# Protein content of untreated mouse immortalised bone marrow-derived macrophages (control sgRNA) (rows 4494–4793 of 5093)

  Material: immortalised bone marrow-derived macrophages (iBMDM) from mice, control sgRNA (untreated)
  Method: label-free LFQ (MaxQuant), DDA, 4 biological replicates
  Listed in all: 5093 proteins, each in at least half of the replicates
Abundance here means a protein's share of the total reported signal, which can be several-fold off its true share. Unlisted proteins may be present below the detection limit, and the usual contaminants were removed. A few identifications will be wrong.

gene,accession,protein,amount (ppm),detected_in
Zswim8,Q3UHH1,Zinc finger SWIM domain-containing protein 8,14,4/4
Mrps15,Q9DC71,Small ribosomal subunit protein uS15m,14,3/4
Gpbp1,Q6NXH3,Vasculin,14,3/4
Ntmt1,Q8R2U4,N-terminal Xaa-Pro-Lys N-methyltransferase 1,14,3/4
Mrpl35,Q9CQL6,Large ribosomal subunit protein bL35m,14,2/4
Gon4l,Q9DB00,GON-4-like protein,14,4/4
Epsti1,Q8VDI1,Epithelial-stromal interaction protein 1,14,4/4
Ica1,P97411,Islet cell autoantigen 1,14,3/4
Nfatc2ip,O09130,NFATC2-interacting protein,14,3/4
Spdl1,Q923A2,Protein Spindly,14,4/4
Flcn,Q8QZS3,Folliculin,14,3/4
Sts,P50427,Steryl-sulfatase,14,4/4
Dpm3,Q9D1Q4,Dolichol-phosphate mannosyltransferase subunit 3,14,3/4
Mtmr6,Q8VE11,"Phosphatidylinositol-3,5-bisphosphate 3-phosphatase MTMR6",14,4/4
Slc15a4,Q91W98,Solute carrier family 15 member 4,14,3/4
Smad5,P97454,Mothers against decapentaplegic homolog 5,14,4/4
Mus81,Q91ZJ0,Structure-specific endonuclease subunit MUS81,14,4/4
Arb2a,Q3TNH5,Cotranscriptional regulator ARB2A,14,4/4
Dhrsx,Q8VBZ0,Polyprenol dehydrogenase,14,3/4
Lsm3,P62311,U6 snRNA-associated Sm-like protein LSm3,14,4/4
Gnai3,Q9DC51,Guanine nucleotide-binding protein G(i) subunit alpha-3,14,3/4
Coa7,Q921H9,Cytochrome c oxidase assembly factor 7,14,4/4
Irak3,Q8K4B2,Interleukin-1 receptor-associated kinase 3,14,4/4
Aars2,Q14CH7,"Alanine--tRNA ligase, mitochondrial",14,4/4
Lrrc8a,Q80WG5,Volume-regulated anion channel subunit LRRC8A,14,3/4
Slc27a1,Q60714,Long-chain fatty acid transport protein 1,14,4/4
Galt,Q03249,Galactose-1-phosphate uridylyltransferase,14,3/4
Cd84,Q18PI6,SLAM family member 5,14,3/4
Agfg2,Q80WC7,Arf-GAP domain and FG repeat-containing protein 2,14,4/4
Abhd4,Q8VD66,(Lyso)-N-acylphosphatidylethanolamine lipase,14,4/4
Alg9,Q8VDI9,"Alpha-1,2-mannosyltransferase ALG9",14,3/4
Brd8,Q8R3B7,Bromodomain-containing protein 8,14,4/4
Nfrkb,Q6PIJ4,Nuclear factor related to kappa-B-binding protein,14,4/4
Ptpn5,P54830,Tyrosine-protein phosphatase non-receptor type 5,14,4/4
Bard1,O70445,BRCA1-associated RING domain protein 1,14,3/4
Zfp36l1,P23950,mRNA decay activator protein ZFP36L1,14,4/4
Dmap1,Q9JI44,DNA methyltransferase 1-associated protein 1,14,4/4
Tnrc6a,Q3UHK8,Trinucleotide repeat-containing gene 6A protein,14,4/4
Tapt1,Q4VBD2,Transmembrane anterior posterior transformation protein 1,14,4/4
Ambra1,A2AH22,Activating molecule in BECN1-regulated autophagy protein 1,14,4/4
Cyth2,P63034,Cytohesin-2,14,4/4
Gcc2,Q8CHG3,GRIP and coiled-coil domain-containing protein 2,14,4/4
Mphosph8,Q3TYA6,M-phase phosphoprotein 8,14,4/4
Nedd1,P33215,Protein NEDD1,14,4/4
Map3k1,P53349,Mitogen-activated protein kinase kinase kinase 1,14,4/4
Nosip,Q9D6T0,Nitric oxide synthase-interacting protein,13,4/4
Zranb2,Q9R020,Zinc finger Ran-binding domain-containing protein 2,13,4/4
Dhx40,Q6PE54,Probable ATP-dependent RNA helicase DHX40,13,4/4
Akna,Q80VW7,Microtubule organization protein AKNA,13,2/4
Maged1,Q9QYH6,Melanoma-associated antigen D1,13,4/4
Wdr76,A6PWY4,WD repeat-containing protein 76,13,2/4
Rab5b,P61021,Ras-related protein Rab-5B,13,3/4
Taf1,Q80UV9,Transcription initiation factor TFIID subunit 1,13,4/4
Blzf1,Q8R2X8,Golgin-45,13,4/4
Fars2,Q99M01,"Phenylalanine--tRNA ligase, mitochondrial",13,4/4
Slc44a2,Q8BY89,Choline transporter-like protein 2,13,3/4
Pja1,O55176,E3 ubiquitin-protein ligase Praja-1,13,4/4
Fem1b,Q9Z2G0,Protein fem-1 homolog B,13,3/4
Tinf2,Q9QXG9,TERF1-interacting nuclear factor 2,13,4/4
Aar2,Q9D2V5,Protein AAR2 homolog,13,4/4
Exoc6,Q8R313,Exocyst complex component 6,13,4/4
Gch1,Q05915,GTP cyclohydrolase 1,13,4/4
Ptpn23,Q6PB44,Tyrosine-protein phosphatase non-receptor type 23,13,3/4
Trim27,Q62158,Zinc finger protein RFP,13,4/4
Tamm41,Q3TUH1,"Phosphatidate cytidylyltransferase, mitochondrial",13,4/4
Anapc11,Q9CPX9,Anaphase-promoting complex subunit 11,13,4/4
Ggps1,Q9WTN0,Geranylgeranyl pyrophosphate synthase,13,3/4
Acox1,Q9R0H0,Peroxisomal acyl-coenzyme A oxidase 1,13,4/4
Il1rap,Q61730,Interleukin-1 receptor accessory protein,13,4/4
Irak1,Q62406,Interleukin-1 receptor-associated kinase 1,13,3/4
Tdg,P56581,G/T mismatch-specific thymine DNA glycosylase,13,3/4
Trim8,Q99PJ2,E3 ubiquitin-protein ligase TRIM8,13,3/4
Cln5,Q3UMW8,Bis(monoacylglycero)phosphate synthase CLN5,13,4/4
Baz2a,Q91YE5,Bromodomain adjacent to zinc finger domain protein 2A,13,3/4
Ttc27,Q8CD92,Tetratricopeptide repeat protein 27,13,4/4
Extl3,Q9WVL6,Exostosin-like 3,13,4/4
Cops8,Q8VBV7,COP9 signalosome complex subunit 8,13,2/4
Serhl,Q9EPB5,Serine hydrolase-like protein,13,4/4
Znf865,Q3U3I9,Zinc finger protein 865,13,3/4
Pih1d1,Q9CQJ2,PIH1 domain-containing protein 1,13,4/4
Pex11b,Q9Z210,Peroxisomal membrane protein 11B,13,4/4
Brd1,G5E8P1,Bromodomain-containing protein 1,13,4/4
Surf1,P09925,Surfeit locus protein 1,13,4/4
Ate1,Q9Z2A5,Arginyl-tRNA--protein transferase 1,13,3/4
Rrp36,Q3UFY0,Ribosomal RNA processing protein 36 homolog,13,2/4
Tmem106a,Q8VC04,Transmembrane protein 106A,13,3/4
Wdr11,Q8K1X1,WD repeat-containing protein 11,13,4/4
Mt2,P02798,Metallothionein-2,13,4/4
Sorl1,O88307,Sortilin-related receptor,13,4/4
Galnt4,O08832,Polypeptide N-acetylgalactosaminyltransferase 4,13,4/4
Usp1,Q8BJQ2,Ubiquitin carboxyl-terminal hydrolase 1,13,4/4
Sharpin,Q91WA6,Sharpin,13,4/4
Parp12,Q8BZ20,Protein mono-ADP-ribosyltransferase PARP12,13,4/4
Jade1,Q6ZPI0,Protein Jade-1,13,4/4
Chd7,A2AJK6,Chromodomain-helicase-DNA-binding protein 7,13,4/4
Timm13,P62075,Mitochondrial import inner membrane translocase subunit Tim13,13,4/4
Baz2b,A2AUY4,Bromodomain adjacent to zinc finger domain protein 2B,13,4/4
Plekho2,Q8K124,Pleckstrin homology domain-containing family O member 2,13,4/4
Klc2,O88448,Kinesin light chain 2,13,4/4
Ubap1,Q8BH48,Ubiquitin-associated protein 1,13,4/4
Cd72,P21855,B-cell differentiation antigen CD72,13,4/4
Dcun1d5,Q9CXV9,DCN1-like protein 5,13,3/4
Acbd6,Q9D061,Acyl-CoA-binding domain-containing protein 6,13,3/4
Fn3krp,Q8K274,Ketosamine-3-kinase,13,4/4
Znf319,Q9ERR8,Zinc finger protein 319,13,4/4
Mecr,Q9DCS3,"Enoyl-[acyl-carrier-protein] reductase, mitochondrial",13,4/4
Eef1akmt2,Q9D853,EEF1A lysine methyltransferase 2,13,4/4
Smg6,P61406,Telomerase-binding protein EST1A,13,4/4
Dcun1d2,Q8BZJ7,DCN1-like protein 2,13,4/4
Eurl,Q9D7G4,Protein EURL homolog,13,2/4
Rbm34,Q8C5L7,RNA-binding protein 34,13,3/4
Dynlrb1,P62627,Dynein light chain roadblock-type 1,13,4/4
Ccdc6,D3YZP9,Coiled-coil domain-containing protein 6,13,4/4
Tarbp2,P97473,RISC-loading complex subunit TARBP2,13,4/4
Rictor,Q6QI06,Rapamycin-insensitive companion of mTOR,13,4/4
Pald1,P70261,Paladin,13,4/4
Atpaf2,Q91YY4,ATP synthase mitochondrial F1 complex assembly factor 2,13,4/4
Ttc19,Q8CC21,"Tetratricopeptide repeat protein 19, mitochondrial",13,3/4
Rcbtb2,Q99LJ7,RCC1 and BTB domain-containing protein 2,13,3/4
Trappc2,Q9CQP2,Trafficking protein particle complex subunit 2,13,4/4
Etv3,Q8R4Z4,ETS translocation variant 3,13,3/4
Mpzl1,Q3TEW6,Myelin protein zero-like protein 1,13,4/4
Elovl5,Q8BHI7,Very long chain fatty acid elongase 5,12,4/4
Irf9,Q61179,Interferon regulatory factor 9,12,3/4
Znf516,Q7TSH3,Zinc finger protein 516,12,4/4
Traf2,P39429,TNF receptor-associated factor 2,12,4/4
Mkrn2,Q9ERV1,E3 ubiquitin-protein ligase makorin-2,12,4/4
Tsc22d4,Q9EQN3,TSC22 domain family protein 4,12,4/4
Tonsl,Q6NZL6,Tonsoku-like protein,12,4/4
Ufm1,P61961,Ubiquitin-fold modifier 1,12,3/4
Timm8a1,Q9WVA2,Mitochondrial import inner membrane translocase subunit Tim8 A,12,4/4
Cog1,Q9Z160,Conserved oligomeric Golgi complex subunit 1,12,4/4
Smg9,Q9DB90,Nonsense-mediated mRNA decay factor SMG9,12,3/4
Mrpl17,Q9D8P4,Large ribosomal subunit protein bL17m,12,4/4
Stambp,Q9CQ26,STAM-binding protein,12,4/4
Tnk2,O54967,Activated CDC42 kinase 1,12,3/4
Pnpla7,A2AJ88,Patatin-like phospholipase domain-containing protein 7,12,4/4
Polr3b,P59470,DNA-directed RNA polymerase III subunit RPC2,12,4/4
Phf20l1,Q8CCJ9,PHD finger protein 20-like protein 1,12,3/4
Dnajc16,Q80TN4,DnaJ homolog subfamily C member 16,12,4/4
Itpk1,Q8BYN3,Inositol-tetrakisphosphate 1-kinase,12,3/4
Synpo,Q8CC35,Synaptopodin,12,3/4
Impact,O55091,Protein IMPACT,12,4/4
Pik3ca,P42337,"Phosphatidylinositol 4,5-bisphosphate 3-kinase catalytic subunit alpha isoform",12,3/4
Ccnb2,P30276,G2/mitotic-specific cyclin-B2,12,4/4
Sypl1,O09117,Synaptophysin-like protein 1,12,4/4
Acyp1,P56376,Acylphosphatase-1,12,4/4
Odc1,P00860,Ornithine decarboxylase,12,4/4
Txlnb,Q8VBT1,Beta-taxilin,12,3/4
Kif1b,Q60575,Kinesin-like protein KIF1B,12,3/4
Itgb7,P26011,Integrin beta-7,12,4/4
Cep350,E9Q309,Centrosome-associated protein 350,12,4/4
Stam,P70297,Signal transducing adapter molecule 1,12,3/4
Cyp4v2,Q9DBW0,Cytochrome P450 4V2,12,2/4
Nkap,Q9D0F4,NF-kappa-B-activating protein,12,3/4
Pde8a,O88502,"High affinity cAMP-specific and IBMX-insensitive 3',5'-cyclic phosphodiesterase 8A",12,3/4
Aldh1l1,Q8R0Y6,Cytosolic 10-formyltetrahydrofolate dehydrogenase,12,4/4
Eif2ak4,Q9QZ05,eIF-2-alpha kinase GCN2,12,4/4
Stk3,Q9JI10,Serine/threonine-protein kinase 3,12,4/4
Lrrc8d,Q8BGR2,Volume-regulated anion channel subunit LRRC8D,12,4/4
Sdr39u1,Q5M8N4,Epimerase family protein SDR39U1,12,3/4
Bccip,Q9CWI3,BRCA2 and CDKN1A-interacting protein,12,4/4
Stat2,Q9WVL2,Signal transducer and activator of transcription 2,12,4/4
Taf5l,Q91WQ5,TAF5-like RNA polymerase II p300/CBP-associated factor-associated factor 65 kDa subunit 5L,12,4/4
Trappc1,Q5NCF2,Trafficking protein particle complex subunit 1,12,4/4
Prr12,E9PYL2,Proline-rich protein 12,12,4/4
Tut7,Q5BLK4,Terminal uridylyltransferase 7,12,3/4
Odf2,A3KGV1,Outer dense fiber protein 2,12,3/4
Rassf2,Q8BMS9,Ras association domain-containing protein 2,12,4/4
Fbxw11,Q5SRY7,F-box/WD repeat-containing protein 11,12,4/4
Sipa1l3,G3X9J0,Signal-induced proliferation-associated 1-like protein 3,12,3/4
Cept1,Q8BGS7,Choline/ethanolaminephosphotransferase 1,12,4/4
Engase,Q8BX80,Cytosolic endo-beta-N-acetylglucosaminidase,12,3/4
Slc38a10,Q5I012,Solute carrier family 38 member 10,12,3/4
Kmt2b,O08550,Histone-lysine N-methyltransferase 2B,12,4/4
Rc3h1,Q4VGL6,Roquin-1,12,3/4
Cep85,Q8BMK0,Centrosomal protein of 85 kDa,12,4/4
Gpatch4,Q3TFK5,G patch domain-containing protein 4,12,4/4
Brap,Q99MP8,BRCA1-associated protein,12,2/4
Snapc2,Q91XA5,snRNA-activating protein complex subunit 2,12,2/4
Rgs3,Q9DC04,Regulator of G-protein signaling 3,12,4/4
Znf787,Q8BIF9,Zinc finger protein 787,12,2/4
Adss1,P28650,Adenylosuccinate synthetase isozyme 1,12,2/4
Mprip,P97434,Myosin phosphatase Rho-interacting protein,12,4/4
Clk4/Clk1,O35493,Dual specificity protein kinase CLK4,12,4/4
Cstf2t,Q8C7E9,Cleavage stimulation factor subunit 2 tau variant,12,4/4
Srebf2,Q3U1N2,Sterol regulatory element-binding protein 2,12,4/4
Bbx,Q8VBW5,HMG box transcription factor BBX,12,4/4
Nacc1,Q7TSZ8,Nucleus accumbens-associated protein 1,11,4/4
Daam1,Q8BPM0,Disheveled-associated activator of morphogenesis 1,11,4/4
Prelid3b,Q9CYY7,PRELI domain containing protein 3B,11,3/4
Mrpl54,Q9CPW3,Large ribosomal subunit protein mL54,11,4/4
Trappc3,O55013,Trafficking protein particle complex subunit 3,11,4/4
Thap12,Q9CUX1,52 kDa repressor of the inhibitor of the protein kinase,11,3/4
Eci2,Q9WUR2,Enoyl-CoA delta isomerase 2,11,3/4
Myo19,Q5SV80,Unconventional myosin-XIX,11,4/4
Rreb1,Q3UH06,Ras-responsive element-binding protein 1,11,4/4
Dop1a,Q8BL99,Protein DOP1A,11,4/4
Znf263,Q8CF60,Zinc finger protein 263,11,4/4
Stn1,Q8K2X3,CST complex subunit STN1,11,4/4
Fuca2,Q99KR8,Plasma alpha-L-fucosidase,11,2/4
Ska3,Q8C263,SKA complex subunit 3,11,2/4
Taf6,Q62311,Transcription initiation factor TFIID subunit 6,11,4/4
Helz,Q6DFV5,Probable helicase with zinc finger domain,11,4/4
Cntrl,A2AL36,Centriolin,11,4/4
Ints2,Q80UK8,Integrator complex subunit 2,11,4/4
Ythdc2,B2RR83,3'-5' RNA helicase YTHDC2,11,4/4
Ank2,Q8C8R3,Ankyrin-2,11,4/4
Tom1l2,Q5SRX1,TOM1-like protein 2,11,4/4
Vhl,P40338,von Hippel-Lindau disease tumor suppressor,11,4/4
Mios,Q8VE19,GATOR2 complex protein MIOS,11,2/4
Plxnd1,Q3UH93,Plexin-D1,11,4/4
Sppl2b,Q3TD49,Signal peptide peptidase-like 2B,11,4/4
Ppil4,Q9CXG3,Peptidyl-prolyl cis-trans isomerase-like 4,11,4/4
Tyw3,Q8BSA9,tRNA wybutosine-synthesizing protein 3 homolog,11,3/4
Zc3h10,Q8R205,Zinc finger CCCH domain-containing protein 10,11,4/4
Trappc9,Q3U0M1,Trafficking protein particle complex subunit 9,11,3/4
Unc93b1,Q8VCW4,Protein unc-93 homolog B1,11,4/4
Ankrd49,Q8VE42,Ankyrin repeat domain-containing protein 49,11,2/4
Hdhd3,Q9CYW4,Haloacid dehalogenase-like hydrolase domain-containing protein 3,11,4/4
Edil3,O35474,EGF-like repeat and discoidin I-like domain-containing protein 3,11,4/4
Cgas,Q8C6L5,Cyclic GMP-AMP synthase,11,4/4
Llgl1,Q80Y17,Lethal(2) giant larvae protein homolog 1,11,4/4
Ankrd11,E9Q4F7,Ankyrin repeat domain-containing protein 11,11,4/4
Pkp2,Q9CQ73,Plakophilin-2,11,4/4
Mta3,Q924K8,Metastasis-associated protein MTA3,11,4/4
Zfp809,G3X9G7,Zinc finger protein 809,11,2/4
Mrgbp,Q9DAT2,MRG/MORF4L-binding protein,11,2/4
Aplf,Q9D842,Aprataxin and PNK-like factor,11,4/4
Usp34,Q6ZQ93,Ubiquitin carboxyl-terminal hydrolase 34,11,4/4
Golga1,Q9CW79,Golgin subfamily A member 1,11,4/4
Fbh1,Q8K2I9,F-box DNA helicase 1,11,4/4
Taf1c,Q6PDZ2,TATA box-binding protein-associated factor RNA polymerase I subunit C,11,4/4
Spc25,Q3UA16,Kinetochore protein Spc25,11,2/4
Btbd8,D3YUB6,BTB/POZ domain-containing protein 8,11,3/4
Bcl2l11,O54918,Bcl-2-like protein 11,11,2/4
Gdpgp1,Q3TLS3,GDP-D-glucose phosphorylase 1,11,4/4
Ncbp3,Q8BZR9,Nuclear cap-binding protein subunit 3,11,3/4
Apobec1,P51908,C->U-editing enzyme APOBEC-1,11,4/4
Kmt2a,P55200,Histone-lysine N-methyltransferase 2A,11,4/4
Exd2,Q8VEG4,Exonuclease 3'-5' domain-containing protein 2,11,4/4
Ano1,Q8BHY3,Anoctamin-1,11,4/4
Rnf123,Q5XPI3,E3 ubiquitin-protein ligase RNF123,11,4/4
Slc7a6,Q8BGK6,Y+L amino acid transporter 2,11,4/4
Dgcr6,O35347,Protein DGCR6,11,3/4
Med13,Q5SWW4,Mediator of RNA polymerase II transcription subunit 13,11,4/4
Cenpc,P49452,Centromere protein C,11,4/4
Dgke,Q9R1C6,Diacylglycerol kinase epsilon,11,3/4
Ssh2,Q5SW75,Protein phosphatase Slingshot homolog 2,11,2/4
Pkn2,Q8BWW9,Serine/threonine-protein kinase N2,11,2/4
Synj2,Q9D2G5,Synaptojanin-2,11,4/4
Hmg20b,Q9Z104,SWI/SNF-related matrix-associated actin-dependent regulator of chromatin subfamily E member 1-related,11,2/4
Paox,Q8C0L6,Peroxisomal N(1)-acetyl-spermine/spermidine oxidase,11,4/4
Chtf18,Q8BIW9,Chromosome transmission fidelity protein 18 homolog,11,4/4
Kat2a,Q9JHD2,Histone acetyltransferase KAT2A,11,3/4
Twsg1,Q9EP52,Twisted gastrulation protein homolog 1,10,3/4
Cfap298,Q8BL95,Cilia- and flagella-associated protein 298,10,3/4
Trappc10,Q3TLI0,Trafficking protein particle complex subunit 10,10,4/4
Tgm2,P21981,Protein-glutamine gamma-glutamyltransferase 2,10,4/4
Map3k3,Q61084,Mitogen-activated protein kinase kinase kinase 3,10,3/4
Atrn,Q9WU60,Attractin,10,4/4
Daglb,Q91WC9,Diacylglycerol lipase-beta,10,4/4
Pex1,Q5BL07,Peroxisomal ATPase PEX1,10,4/4
Heatr6,Q6P1G0,HEAT repeat-containing protein 6,10,4/4
Grap,Q9CX99,GRB2-related adapter protein,10,4/4
Fam193a,Q8CGI1,Protein FAM193A,10,4/4
Syap1,Q9D5V6,Synapse-associated protein 1,10,2/4
Ip6k1,Q6PD10,Inositol hexakisphosphate kinase 1,10,4/4
Sin3b,Q62141,Paired amphipathic helix protein Sin3b,10,4/4
Phka2,Q8BWJ3,"Phosphorylase b kinase regulatory subunit alpha, liver isoform",10,3/4
Lpgat1,Q91YX5,Acyl-CoA:lysophosphatidylglycerol acyltransferase 1,10,4/4
Runx2,Q08775,Runt-related transcription factor 2,10,4/4
Ints6l,Q8BND4,Integrator complex subunit 6-like,10,4/4
Lgals8,Q9JL15,Galectin-8,10,4/4
Sgo2a,Q7TSY8,Shugoshin 2A,10,2/4
Dlgap4,B1AZP2,Disks large-associated protein 4,10,3/4
Sirt5,Q8K2C6,"NAD-dependent protein deacylase sirtuin-5, mitochondrial",9.9,4/4
Fblim1,Q71FD7,Filamin-binding LIM protein 1,9.9,4/4
Kct2,Q8K201,Keratinocyte-associated transmembrane protein 2,9.9,4/4
Zfand5,O88878,AN1-type zinc finger protein 5,9.9,4/4
Jarid2,Q62315,Protein Jumonji,9.9,2/4
Plin2,P43883,Perilipin-2,9.9,3/4
Unk,Q8BL48,RING finger protein unkempt homolog,9.8,2/4
Tbc1d17,Q8BYH7,TBC1 domain family member 17,9.8,4/4
Kif14,L0N7N1,Kinesin-like protein KIF14,9.8,4/4
Afg1l,Q3V384,AFG1-like ATPase,9.8,3/4
Tsen54,Q8C2A2,tRNA-splicing endonuclease subunit Sen54,9.8,3/4
Kptn,Q8VCX6,KICSTOR complex protein kaptin,9.8,3/4
Cox20,Q9D7J4,"Cytochrome c oxidase assembly protein COX20, mitochondrial",9.7,2/4
Cpne8,Q9DC53,Copine-8,9.7,3/4
Bcl7c,O08664,B-cell CLL/lymphoma 7 protein family member C,9.7,3/4
Adrm1,Q9JKV1,Proteasomal ubiquitin receptor ADRM1,9.6,4/4
Rnf169,E9Q7F2,E3 ubiquitin-protein ligase RNF169,9.6,2/4
Klhl9,Q6ZPT1,Kelch-like protein 9,9.6,3/4
Dhx33,Q80VY9,ATP-dependent RNA helicase DHX33,9.6,3/4
Lrrc58,Q3UGP9,Leucine-rich repeat-containing protein 58,9.6,4/4
Ireb2,Q811J3,Iron-responsive element-binding protein 2,9.6,2/4
Klf13,Q9JJZ6,Krueppel-like factor 13,9.6,2/4
Slc4a2,P13808,Anion exchange protein 2,9.6,4/4
Prepl,Q8C167,Prolyl endopeptidase-like,9.6,4/4